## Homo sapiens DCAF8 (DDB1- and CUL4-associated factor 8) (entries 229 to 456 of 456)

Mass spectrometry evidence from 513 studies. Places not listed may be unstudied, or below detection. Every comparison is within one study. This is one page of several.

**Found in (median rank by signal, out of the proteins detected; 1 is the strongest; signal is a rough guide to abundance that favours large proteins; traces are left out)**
KM12SM cells: #3700 of 6700 (1 study)
NCI-H292 cells: #3500 of 6000 (1 study)
293T cells (Homo sapiens with Severe acute respiratory syndrome coronavirus 2): #3900 of 7600 (1 study)
luminal progenitor cells: #3400 of 5800 (1 study)
HFFF-TERT fibroblasts: #3700 of 6900 (2 studies, 2900 to 4500)
pelvis: #3300 of 5400 (1 study)
LPS141 cells: #3700 of 6600 (1 study)
OVSAHO cells: #3200 of 5000 (1 study)
HPAF-II cells: #3200 of 4900 (1 study)
OV81.2 cells: #3800 of 7200 (1 study)
U937 cells: #3700 of 6800 (2 studies, 3700 to 3800)
BT-549 cells: #3500 of 5900 (2 studies, 3200 to 3700)
mobilized peripheral blood CD34+ cells: #4100 of 8300 (1 study)
A549 cells (Homo sapiens with Influenza A virus): #4300 of 8800 (2 studies, 3300 to 5200)
fibroblasts: #3800 of 7000 (4 studies, 2800 to 4500)
enteroids: #3600 of 6300 (1 study)
A673 cells: #3600 of 6300 (1 study)
ovarian clear cell carcinoma cells: #3600 of 6100 (1 study)
HT-1080 cells: #4200 of 8500 (2 studies, 3800 to 4700)
Capan-2 cells: #3200 of 4900 (1 study)
K562 cells: #3900 of 7100 (11 studies, middle half 3300 to 4500)
SK-MEL-28 cells: #4800 of 11000 (1 study)
Huh7 cells: #4000 of 7500 (8 studies, middle half 3400 to 4500)
CD4+ T cells: #4100 of 7700 (2 studies, 2900 to 5300)
liver metastasis: #3900 of 7000 (1 study)
iPSC-derived neuronal cells: #4100 of 7600 (1 study)
SNU-C5 cells (Homo sapiens with Escherichia coli): #4500 of 9100 (1 study)
MAST109 cells: #4400 of 8700 (1 study)
EGI-1 cells: #3600 of 5800 (1 study)
low-grade serous ovarian carcinoma cell lines: #3500 of 5500 (1 study)
HFFF-TERT fibroblasts (Homo sapiens with Vaccinia virus): #3900 of 6900 (2 studies, 3100 to 4800)
Ewing sarcoma xenograft tumors (Homo sapiens with Mus musculus): #3500 of 5600 (1 study)
peripheral blood AML blasts: #3500 of 5500 (1 study)
Huh7 cells (Homo sapiens with Severe acute respiratory syndrome coronavirus 2): #4100 of 7600 (1 study)
DAOY cells: #4000 of 7000 (1 study)
brain: #3500 of 5500 (2 studies, 2800 to 4300)
telencephalic organoids: #3600 of 5900 (1 study)
ES-2 cells: #3300 of 4800 (1 study)
SNU-C5 cells: #4200 of 8000 (1 study)
jejunal mucosa: #3800 of 6400 (1 study)
peripheral blood mononuclear cells: #3700 of 6100 (2 studies, 3400 to 4100)
SNU-387 cells: #3800 of 6300 (2 studies, 2200 to 5400)
colon cancer cells: #3800 of 6100 (1 study)
QBI-293 cells: #4000 of 7000 (1 study)
SW480 cells: #3900 of 6500 (3 studies, 2700 to 5200)
peripheral blood leukemia cells: #3600 of 5500 (1 study)
OVCAR-8 cells: #3800 of 6000 (1 study)
T-REx-293 cells: #4600 of 8900 (1 study)
SK-MEL-147 cells: #4300 of 8000 (1 study)
HCT-15 cells: #3800 of 5900 (2 studies, 3300 to 4200)
HEL cells: #3600 of 5500 (1 study)
VCaP cells: #4100 of 7100 (1 study)
bronchial epithelial cells (Homo sapiens with Severe acute respiratory syndrome-related coronavirus): #3600 of 5400 (1 study)
exocrine pancreas parenchyma: #3800 of 5900 (1 study)
kidney tubules: #3500 of 5000 (1 study)
HFFF2 cells (Homo sapiens with Human betaherpesvirus 5): #4100 of 6800 (1 study)
medulloblastoma: #4500 of 8200 (1 study)
VL-17A cells: #3900 of 6100 (1 study)
T cells: #3500 of 5100 (1 study)
HAP1 cells: #4600 of 8600 (3 studies, 4100 to 5300)
Hs 578T cells: #3700 of 5500 (1 study)
IGROV1 cells: #3600 of 5200 (1 study)
kidney cortex: #3900 of 6200 (1 study)
WM239A cells: #4200 of 7200 (1 study)
LM3 cells: #3600 of 5300 (1 study)
medulloblastoma tumor: #4500 of 8300 (1 study)
SNU-423 cells: #4100 of 6600 (1 study)
MOLT-4 cells: #3900 of 6100 (1 study)
Hep3B2.1-7 cells: #4100 of 6600 (1 study)
retinal pigment epithelium: #4200 of 7100 (1 study)
KCNR cells: #4700 of 8700 (1 study)
iPSC-derived midbrain dopaminergic neurons: #4100 of 6800 (2 studies, 4100 to 4200)
IMR-90 cells: #4300 of 7500 (1 study)
A549-ACE2 cells: #4000 of 6300 (1 study)
H460 cells: #4100 of 6500 (1 study)
pancreas: #4100 of 6400 (3 studies, 1900 to 4200)
skin organoid epidermis: #4300 of 7100 (1 study)
bronchial epithelial cells (Homo sapiens with Severe acute respiratory syndrome coronavirus 2): #3700 of 5400 (1 study)
iPSC-derived dopaminergic neurons: #4800 of 8800 (1 study)
DKFZ-BT40 cells: #3900 of 5600 (1 study)
AC16 cells: #4100 of 6500 (2 studies, 3800 to 4400)
pluripotent stem cells: #3900 of 5600 (1 study)
OCI-Ly1 cells: #4600 of 7900 (1 study)
MelJuSo cells: #4200 of 6700 (1 study)
neural progenitor cells: #4500 of 7500 (2 studies, 4400 to 4600)
Mast97 cells: #4900 of 8700 (1 study)
PEO1 cells: #4100 of 6300 (1 study)
iPSC-derived neural cells: #4800 of 8300 (1 study)
SW1990 cells: #4400 of 7000 (1 study)
T-ALL cells: #4600 of 7500 (1 study)
fibroblasts (Homo sapiens with Murine respirovirus): #4600 of 7300 (1 study)
SK-MEL-2 cells: #4400 of 6600 (1 study)
LX-2 cells: #4600 of 7300 (2 studies, 4300 to 4900)
RCC4 cells: #4300 of 6300 (1 study)
SU.86.86 cells: #4800 of 7900 (1 study)
cardiac organoids: #4400 of 6600 (1 study)
HFFF-TERT fibroblasts (Homo sapiens with human cytomegalovirus): #4700 of 7300 (1 study)
tumor: #4400 of 6200 (1 study)
A549-ACE2 cells (Homo sapiens with Severe acute respiratory syndrome coronavirus 2): #4400 of 6300 (1 study)
OV231 cells: #4700 of 7200 (1 study)
SW620 cells: #4600 of 6800 (3 studies, 3700 to 5400)
head and neck squamous cell carcinoma tumor: #5500 of 9200 (1 study)
iPSC-derived neurons: #5200 of 8100 (3 studies, 3400 to 5600)

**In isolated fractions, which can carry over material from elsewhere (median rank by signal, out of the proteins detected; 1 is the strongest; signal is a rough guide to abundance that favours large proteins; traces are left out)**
T-47D cells, extracellular vesicles: #190 of 690 (1 study)
retina, lysis buffer extract: #1000 of 4400 (1 study)

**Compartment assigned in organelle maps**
cytosol: U2OS cells, Flp-In 293 cells

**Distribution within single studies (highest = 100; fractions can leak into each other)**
G-361 cells 100, A375 cells 98, SH-4 cells 63, RPMI-7951 cells 58, down to SK-MEL-3 cells 38
TT cells 100, SU.86.86 cells 30, COR-L24 cells 20, KYSE-270 cells 15
white adipose tissue 100, adipocytes 90, stromal vascular fraction 44
HuH-1 cells 100, HLE cells 83, HLF cells 56, PLC/PRF/5 cells 55, down to SNU-387 cells 17
NCI-H1975 cells 100, NCI-H2030 cells 63, Jurkat cells 53, BLM cells 48, down to MCF7 cells 25
PANC-1 cells 100, MIA PaCa-2 cells 78, AsPC-1 cells 74, Panc 10.05 cells 54, down to HPAC cells 21
HuH-1 cells 100, HLE cells 82, HLF cells 56, PLC/PRF/5 cells 54, down to PH5CM-LTb1 cells 12
KURAMOCHI cells 100, OVSAHO cells 34, A2780 cells 31, ES-2 cells 30, down to CaOV3 cells 6
fractions of neural stem cells: cytosol 100, whole 75, nucleus 36

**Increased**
human 22Rv1 prostate cancer cells vs human RWPE-1 benign prostate epithelial cells | 22Rv1 prostate cancer cells vs benign RWPE-1 cells, both in MEM | 1.6× (n=3)
human A549 lung adenocarcinoma cells | bleomycin (60 ug/mL, 72 h) vs DMSO control | 1.7× (n=5)
human neocortex-derived neuroepithelial stem cell cultures | 30 days of differentiation vs undifferentiated stem cells | 2.2× (n=3)
human neocortex-derived neuroepithelial stem cell cultures | 60 days of differentiation vs undifferentiated stem cells | 2.6× (n=3)
human neocortex-derived neuroepithelial stem cell cultures | 90 days of differentiation vs undifferentiated stem cells | 2.3× (n=3)
human neocortex-derived neuroepithelial stem cell cultures | 120 days of differentiation vs undifferentiated stem cells | 1.8× (n=2)
adipocytes differentiated in culture from stromal vascular fraction cells of human subcutaneous adipose tissue | rosiglitazone vs solvent control | 4.5× (n=7)
human HEK293T cells | MG132 vs DMSO in cysteine-free medium | 1.6× (n=4)
CD34-positive hematopoietic stem cells from mobilized peripheral blood of healthy donors, expanded in vitro | 14 days on 3D PDMS scaffolds vs day 0 | 1.6× (n=4)
human imBMEP-A immortalized bone marrow erythroid progenitor cells | day 7 vs day 0 of differentiation | 2.5× (n=8)
induced hepatocytes differentiated from human iPSCs in culture vs human induced pluripotent stem cells | induced hepatocytes vs iPSCs, both control | 1.8× (n=5)
H9 human embryonic stem cells differentiating into induced neurons by NGN2 induction | day 4 vs day 0 of neuronal differentiation | 1.3× (n=2)
day-12 induced neurons derived from human H9 embryonic stem cells | FAM134A/B/C, TEX264 and CCPG1 quintuple knockout vs wild type | 1.3× (n=3)
human iPSC-derived endothelial cells vs human induced pluripotent stem cells | iPSC-derived endothelial cells (day 21) vs undifferentiated iPSCs | 2.3× (n=3)
human induced pluripotent stem cells differentiated into keratinocytes in culture | day 17 of differentiation vs day 0 | 1.8× (n=5)
immortalized human KM155C25 skeletal muscle satellite cells | differentiation day 2 (48 h) vs proliferating myoblasts (day -1) | 1.5× (n=3)
immortalized human KM155C25 skeletal muscle satellite cells | differentiation day 3 (72 h) vs proliferating myoblasts (day -1) | 1.6× (n=3)
immortalized human KM155C25 skeletal muscle satellite cells | differentiation day 4 (96 h) vs proliferating myoblasts (day -1) | 1.6× (n=3)
fresh-frozen tumour tissue from patients with liver or bile duct cancers | hepatocellular carcinoma vs intrahepatic cholangiocarcinoma on normal liver | 2× (n=6)
human LM3 hepatocellular carcinoma cells | MALAT1 knockdown vs negative control | 1.9× (n=3)
human LNCaP cells grown in charcoal-stripped serum medium | 10 nM R1881 vs ethanol vehicle | 2.2× (n=3)
human PC3 prostate cancer cells vs human RWPE-1 benign prostate epithelial cells | PC3 prostate cancer cells vs benign RWPE-1 cells, both in MEM | 1.6× (n=3)
human ReNcell neural stem cells differentiated into neurons | day 8 vs day 0 of neuronal induction, 3D culture | 1.5× (n=2)
human ReNcell neural stem cells differentiated into neurons | day 18 vs day 0 of neuronal induction, 3D culture | 1.4× (n=2)
primary human retinal endothelial cells | miR-143 mimic vs scrambled control miRNA | 1.8× (n=4)
in vitro differentiated human SGBS adipocytes | 10 µM TBBPS vs DMSO (4 days) | 1.5× (n=4)
in vitro differentiated human SGBS adipocytes | rosiglitazone vs DMSO (8 days) | 1.9× (n=3)
in vitro differentiated human SGBS adipocytes | 10 µM TBBPS vs DMSO (8 days) | 1.7× (n=4)
in vitro differentiated human SGBS adipocytes | 10 µM TCBPS vs DMSO (8 days) | 1.6× (n=4)
human SH-SY5Y neuroblastoma cells | retinoic acid then retinoic acid plus TPA in 10% FBS for 6 days vs undifferentiated | 1.8× (n=3)
human SH-SY5Y neuroblastoma cells | retinoic acid then retinoic acid plus TPA in 3% FBS for 6 days vs undifferentiated | 1.7× (n=3)
PMA-differentiated human THP-1 macrophages vs human THP-1 cells | PMA-differentiated M0 macrophages vs undifferentiated THP-1 monocytes | 1.7× (n=3)
human naive pluripotent stem cells differentiated in 2D culture toward trophectoderm | 2% DMSO vs N2B27 medium without DMSO | 1.9×
human UM-Chor1 chordoma cells expressing Cas9 | TBXT-inhibiting DARPin D4 vs control DARPin E3_5, both with non-targeting sgRNA | 1.7× (n=3)

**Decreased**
human A375 melanoma cells | CR-1-31-B (10 nM, 36 h) vs DMSO | 1.8× (n=4)
human A549 cells | NS1 G184R vs NS1 G184 virus (dsRNA-binding mutant, F103/M106 background) | quantified only in dsRBD mutant FM G184 (n=6)
brain organoids derived from human induced pluripotent stem cells | prototypic OROV BeAn infection vs mock | 2.3× (n=3)
brain organoids derived from human induced pluripotent stem cells | novel reassortant OROV infection vs mock | 2.1× (n=3)
primary normal human bronchial epithelial cells (NHBE) grown in culture | SARS-CoV infection vs mock, both vehicle-treated | 1.7× (n=6)
primary normal human bronchial epithelial cells (NHBE) grown in culture | SARS-CoV-2 infection vs mock, both vehicle-treated | 1.7× (n=6)
human BxPC-3 pancreatic ductal adenocarcinoma cells | RS-35d (20 µM, 24 h) vs DMSO vehicle | 3.8× (n=3)
human C3A hepatocellular carcinoma cells | 3D culture vs 2D culture | 1.7× (n=3)
human Caco-2 cells | TNFa-mix vs untreated | 1.5× (n=6)
human CHLA-25 Ewing sarcoma cells with doxycycline-inducible EWSR1-ERG shRNA | doxycycline-induced EWSR1-ERG knockdown vs untreated | 2.2× (n=3)
human EW-3 Ewing sarcoma cells with doxycycline-inducible EWSR1-ERG shRNA | doxycycline-induced EWSR1-ERG knockdown vs untreated | 2.5× (n=3)
human HCT-116 colon cancer cells | CB039 (24 h) vs DMSO | 1.6× (n=4)
human HCT116 cells | indisulam (24 h) vs DMSO | 1.7× (n=6)
human HEK293 cells | BI03058451 (1 µM, 24 h) vs DMSO | 1.4× (n=3)
human HEK293 cells | cycloheximide (100 µg/ml, 24 h) vs DMSO | 1.4× (n=3)
human HEK293 cells | CC-885 (1 µM, 24 h) vs DMSO | 1.3× (n=3)
human HFFF-TERT fibroblasts | vaccinia virus 12 h vs 18 h mock | 1.4× (n=3)
human HFFF-TERT fibroblasts | vaccinia virus 18 h vs 18 h mock | 1.4× (n=3)
human HFFF-TERT telomerase-immortalised foreskin fibroblasts | MVA infection (12 h) vs mock-infected | 1.4× (n=2)
human HFFF-TERT telomerase-immortalised foreskin fibroblasts | MVA infection (18 h) vs mock-infected | 1.4× (n=2)
human HFFF-TERT telomerase-immortalised foreskin fibroblasts | MVA infection with cytosine arabinoside (18 h) vs mock-infected | 1.4× (n=2)
human HMC3 microglial cells | narciclasine (24 h) vs DMSO | 2.6× (n=3)
human HT-1080 cells | NCGC-6782 (1 µM, 24 h) vs DMSO | 1.7× (n=4)
human hiPSC-derived Ngn2-induced neurons vs human hiPSCs | Ngn2-induced neurons (18 days) vs hiPSCs | 2× (n=2)
H9 human embryonic stem cells differentiating into induced neurons by NGN2 induction | day 12 vs day 0 of neuronal differentiation | 1.5× (n=2)
human iPSC-derived cells carrying doxycycline-inducible NGN2, cultured feeder-free | day 7 of neuronal induction vs undifferentiated iPSCs | 2× (n=3)
human iPSC-derived cells carrying doxycycline-inducible NGN2, cultured feeder-free | day 14 of neuronal induction vs undifferentiated iPSCs | 2.2× (n=3)
human induced pluripotent stem cells differentiated into keratinocytes in culture | passage 0 vs day 17 of differentiation | 1.6× (n=5)
human KOLF2.1J iPSCs differentiated into neurons in culture | day 7 of neuronal differentiation vs undifferentiated iPSCs | 2.7× (n=5)
human KOLF2.1J iPSCs differentiated into neurons in culture | day 10 of neuronal differentiation vs undifferentiated iPSCs | 3.2× (n=5)
human KOLF2.1J iPSCs differentiated into neurons in culture | day 14 of neuronal differentiation vs undifferentiated iPSCs | 5.9× (n=5)
human KOLF2.1J iPSCs differentiated into neurons in culture | day 21 of neuronal differentiation vs undifferentiated iPSCs | 3.4× (n=5)
human NGN3-inducible iPSC-derived neurons (NGN3m line) differentiated in culture | day 5 vs day 3 of doxycycline-induced NGN3 differentiation | 1.6× (n=3)
kidney organoids differentiated from human induced pluripotent stem cells | day 34 vs day 22 of differentiation | 3.2× (n=3)
human LUHMES cells differentiated towards neurons in culture | day 15 of differentiation vs day 0, wild type | 2.1× (n=3)
human MCF7 breast cancer cells | tamoxifen-resistant (TAMR) vs parental, both serum-starved and unstimulated | 1.6× (n=3)
human MHH-ES-1 Ewing sarcoma cells with doxycycline-inducible EWSR1-FLI1 shRNA | doxycycline-induced EWSR1-FLI1 knockdown vs untreated | 1.8× (n=3)
human U1 promonocytic cells latently infected with HIV-1 | DON plus prostratin vs untreated | 1.3× (n=3)
human U251 glioblastoma cells under continuous temozolomide treatment | temozolomide for 6 days vs untreated | 3.4× (n=5)
human U251 glioblastoma cells under continuous temozolomide treatment | temozolomide for 10 days vs untreated | 2× (n=5)
primary human umbilical vein endothelial cells (HUVEC) | 1 mM glyoxal (48 h) vs untreated | 1.8× (n=4)
primary human umbilical vein endothelial cells (HUVEC) cultured in vitro | 1 mM glyoxal (48 h) vs untreated | 1.6× (n=4)

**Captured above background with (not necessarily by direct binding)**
anti-p62 immunoprecipitates from human A549 cells vs IgG control immunoprecipitates from human A549 cells | p62 pull-down vs IgG control, untreated cells | quantified only in p62 IP untreated (n=4)
streptavidin pull-downs of biotinylated proteins from human cells with doxycycline-inducible TurboID fusions | RAF1 catalytic domain-TurboID vs GFP-TurboID, both in full medium | quantified only in CAT full medium (n=3)
Sec61b pull-downs from human HEK293 cells | wild-type Sec61b pull-down vs control pull-down | 8.7× (n=2)
Sec61b pull-downs from human HEK293 cells | wild-type Sec61b pull-down with ER stress-inducing drug vs control pull-down | 8× (n=2)
Strep-Tactin pull-downs from human HEK293 Jump-In cells expressing Strep-HA tagged bait | SLC6A8 wild-type pull-down vs GFP alone | 17× (n=2)
anti-GFP pull-downs from human HEK293 cells | GFP-NRBP1 pull-down vs wild-type cells (no GFP), untreated | 2.1× (n=5, technical repeats)
anti-GFP pull-downs from human HEK293 cells | GFP-NRBP1 pull-down vs wild-type cells (no GFP), both treated with 0.5 M sorbitol for 30 min | 2.9× (n=5, technical repeats)
Strep affinity pull-downs from human HEK293T cells | TwinStrep-AMPK alpha1 pull-down vs vector control pull-down | quantified only in AMPK alpha1 bait (n=3)
anti-GFP pull-downs from human HEK293T cells | ALMS1-sfGFP pull-down vs untagged control pull-down | 2.1× (n=7)
anti-FLAG pull-downs from human HEK293T cells transfected with 3xFLAG-tagged constructs | 3xFLAG-SidL-H571A pull-down vs 3xFLAG-GFP pull-down | quantified only in SidL-H571A bait (n=3)
StrepTactin pull-downs from in vitro translation reactions in rabbit reticulocyte lysate | TwinStrep-CCT3 pull-down vs mock translation | quantified only in CCT3 bait (n=3)
StrepTactin pull-downs from in vitro translation reactions in rabbit reticulocyte lysate | TwinStrep-CCT3 vs 3xFLAG-CCT3, StrepTactin pull-downs | quantified only in CCT3 bait (n=3)
anti-FLAG pull-downs from human U2OS cells overexpressing N-terminally FLAG-tagged constructs | FLAG-MRG15 wild type pull-down vs empty vector, 1 h after UV | 32× (n=2)

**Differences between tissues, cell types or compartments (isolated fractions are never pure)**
Homo sapiens | primary adipocytes vs stromal vascular fraction | 2.1× higher (n=7)
Homo sapiens HEK293F cells | nuclear fraction vs cytoplasmic fraction | 1.7× lower (n=4)
Homo sapiens | HepG2 cells vs PH5CH hepatocytes | 2.1× higher (n=3)
Homo sapiens | HLE cells vs PH5CH hepatocytes | 3.4× higher (n=3)
Homo sapiens | KURAMOCHI vs OVSAHO cells | 2.9× higher (n=6)
Homo sapiens | KURAMOCHI vs NIHOVCAR3 cells | 3.7× higher (n=6)
Homo sapiens | KURAMOCHI vs CAOV3 cells | 14× higher (n=6)
human neural stem cells | nucleus vs whole cell input | 2.2× lower (n=4)
human neural stem cells | nucleus vs cytosol | 2.8× lower (n=4)
Homo sapiens | whole adipose tissue vs stromal vascular fraction | 2.4× higher (n=7)

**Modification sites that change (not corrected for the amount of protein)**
S129 phosphorylation (Q5TAQ9): human retinal pigment epithelial cells | okadaic acid vs untreated | 1.4× lower (n=3)
S129 phosphorylation (Q5TAQ9): differentiated human SGBS adipocytes at day 12 | 2 µM rosiglitazone vs solvent control | 2.4× higher (n=4)
S129 phosphorylation (Q5TAQ9): differentiated human SGBS adipocytes at day 12 vs human SGBS preadipocytes | differentiated adipocytes (solvent) vs preadipocytes | 11× higher (n=4)
S129 and/or S130 phosphorylation (Q5TAQ9): human OVCAR5 ovarian cancer cells | cisplatin for 24 h vs untreated, V5-CT45 cells | quantified only in CT45 cisplatin 24h (n=4)
S130 phosphorylation (Q5TAQ9): human NCI-H358 lung cancer cells | MRTX1257 (72 h) vs DMSO | 1.5× higher (n=4)
S130 phosphorylation (Q5TAQ9): human retinal pigment epithelial cells | okadaic acid vs untreated | 1.5× lower (n=3)
S130 phosphorylation (Q5TAQ9): differentiated human SGBS adipocytes at day 12 | 2 µM rosiglitazone vs solvent control | 2.3× higher (n=4)
S130 phosphorylation (Q5TAQ9): differentiated human SGBS adipocytes at day 12 vs human SGBS preadipocytes | differentiated adipocytes (solvent) vs preadipocytes | 13× higher (n=4)
S130 phosphorylation (Q5TAQ9): human pluripotent stem cells differentiating into cerebral organoids | 8 days vs 0 min of differentiation | 1.4× higher (n=4)
S99 phosphorylation (Q5TAQ9): human NCI-H358 lung cancer cells | MRTX1257 (24 h) vs DMSO | 1.5× higher (n=4)
S99 phosphorylation (Q5TAQ9): human foreskin fibroblast HFF-1 cells | monkeypox virus infection (24 h) vs mock | 2.7× lower (n=5)
S99 phosphorylation (Q5TAQ9): human retinal pigment epithelial cells | okadaic acid vs untreated | 1.4× lower (n=3)
S99 phosphorylation (Q5TAQ9): differentiated human SGBS adipocytes at day 12 | 2 µM rosiglitazone vs solvent control | 4.3× higher (n=4)
S99 phosphorylation (Q5TAQ9): human pluripotent stem cells differentiating into cerebral organoids | 8 days vs 0 min of differentiation | 1.4× higher (n=4)